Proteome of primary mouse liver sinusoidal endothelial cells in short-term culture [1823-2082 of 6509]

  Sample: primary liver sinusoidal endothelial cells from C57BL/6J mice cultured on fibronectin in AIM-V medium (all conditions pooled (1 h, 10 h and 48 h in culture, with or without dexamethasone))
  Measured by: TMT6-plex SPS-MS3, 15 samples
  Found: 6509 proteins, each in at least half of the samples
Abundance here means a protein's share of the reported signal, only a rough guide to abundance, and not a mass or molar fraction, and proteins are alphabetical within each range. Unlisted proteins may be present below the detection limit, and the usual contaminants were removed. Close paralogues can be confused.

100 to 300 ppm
  Abi3
  Acads
  Acbd3
  Acyp1
  Afap1l1
  Alg5
  Alyref
  Arf4
  Arfgap2
  Arfip1
  Arpp19
  Arsa
  Atg3
  Atg7
  Atp5if1
  Atp6v1f
  Atp8a1
  Casp6
  Cdc73
  Cisd2
  Cnot3
  Csnk2b
  Dbn1
  Dhrs7
  Dnajb1
  Drg2
  Eif1b
  Faf2
  Fam50a
  Fam98b
  Fech
  Fhip2a
  Flcn
  Golga2
  Gopc
  H2-Ab1
  Hibadh
  Hmbs
  Hnrnph1
  Hspg2
  Igf2r
  Ik
  Irgm1
  Isg15
  Itch
  Itga8
  Jcad
  Lactb2
  Lpcat3
  Magoh/Magohb
  Map2k1
  Mapk14
  Mgat1
  Mia2
  Mt1
  Mtco2
  Myo1b
  Myo7a
  Ndufa10
  Ndufs7
  Ndufv3
  Nostrin
  Nova2
  Oit3
  Oxr1
  Pank4
  Pcyt1a
  Pex19
  Pfas
  Pglyrp2
  Pip4k2a
  Poglut1
  Ppa2
  Ppt2
  Psmb4
  Ptpn9
  Pum2
  Rida
  Rnf40
  Rpl29
  Sarnp
  Scaf4
  Sec24d
  Shmt2
  Slc25a22/Slc25a18
  Slc44a1
  Slfn5
  Smu1
  Srpra
  Ssr3
  Stau1
  Stim1
  Ston1
  Taf15
  Tecpr1
  Tial1
  Timm13
  Tlr2
  Tom1l2
  Trap1
  Trappc3
  Trappc6b
  Trim21
  Tst
  Twf2
  Txlna
  Txnl1
  U2surp
  Ube2l6
  Ube2z
  Uchl5
  Usp47
  Vps4a
  Wasl
  Xab2
  Yap1
  Zpr1

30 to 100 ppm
  Acod1
  Actr10
  Adprh
  Aimp1
  Amdhd2
  Apmap
  Aqr
  Arap1
  Arfgap1
  Basp1
  Camk1
  Capg
  Carhsp1
  Ccdc90b
  Cd84
  Chordc1
  Clasp1
  Clec2d
  Clec4f
  Cln5
  Cops3
  Cops6
  Coro1a
  Creg1
  Cryl1
  Cstf2
  Cyp2d22
  Dgkz
  Dhdh
  Dhx58
  Dlgap4
  Eci2
  Edf1
  Efr3a
  Emc8
  Epb41
  Ermp1
  Ewsr1
  Fhl3
  Flot2
  Flt4
  Fndc3b
  Frmd4a
  Gak
  Gbf1
  Gch1
  Glb1
  Gmfb
  Golga4
  Golga5
  Gripap1
  Gsk3b
  H2-T23
  Hacl1
  Hagh
  Hccs
  Hdgfl3
  Hk3
  Hras
  Hspb1
  Htatsf1
  Il6st
  Inf2
  Inpp1
  Ipo4
  Itpr3
  Kif2a
  Lmcd1
  Lsm14a
  Maob
  Map2k3
  Map2k4
  Mcm3
  Mink1
  Mrpl12
  Myh14
  Naa25
  Ncbp2
  Nck1
  Ncln
  Nudt9
  Nup155
  Ociad1
  Osbpl9
  P2rx7
  Pacs1
  Parp3
  Pcbp2
  Pck2
  Pfkm
  Pgls
  Phldb1
  Pld4
  Ppp1r10
  Ppp4r1
  Ppt1
  Prkaa1
  Psma2
  Psmd7
  Ptbp3
  Ptprc
  Pvr
  Pzp
  Qki
  Rabggta
  Rae1
  Rbsn
  Rragc
  Rtf1
  Scamp3
  Scarf1
  Sec11a
  Sf1
  Sgpl1
  Sh3bgrl3
  Slc25a1
  Smarca4
  Smchd1
  Sp1
  Specc1
  Stam
  Taok3
  Tbc1d5
  Tgfbrap1
  Timm44
  Tomm40
  Tpp1
  Trappc4
  Ttc7b
  Uba3
  Ubfd1
  Ubqln1
  Uchl3/Uchl4
  Ugt2a3
  Ugt2b17
  Uqcrh
  Wdfy3
  Wdr5
  Xpo7
  Ythdf2
  Yy1/Yy2
  Zcchc8
  Znf207